**Pseudomonas aeruginosa dTTP/UTP pyrophosphatase (PA4478) [Q9HVU3]**

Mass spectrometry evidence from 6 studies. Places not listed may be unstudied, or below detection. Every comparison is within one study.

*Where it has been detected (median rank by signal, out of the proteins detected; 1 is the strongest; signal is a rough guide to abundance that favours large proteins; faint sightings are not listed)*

- cultured cells: #1700 of 3800 (4 studies, 1100 to 2400)
- cultured cells (Pseudomonas aeruginosa with Pseudomonas phage phiKZ): #1600 of 2700 (1 study)

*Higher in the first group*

- Pseudomonas aeruginosa cultured in LB medium to early stationary phase; oxaborole-resistant mutant 5 vs wild type: quantified only in Mutant 5 (n=4)
- Pseudomonas aeruginosa cultured in LB medium to early stationary phase; oxaborole-resistant mutant 7 vs wild type: quantified only in Mutant 7 (n=4)
- Pseudomonas aeruginosa cultured in LB medium to early stationary phase; oxaborole-resistant mutant 11 vs wild type: quantified only in Mutant 11 (n=4)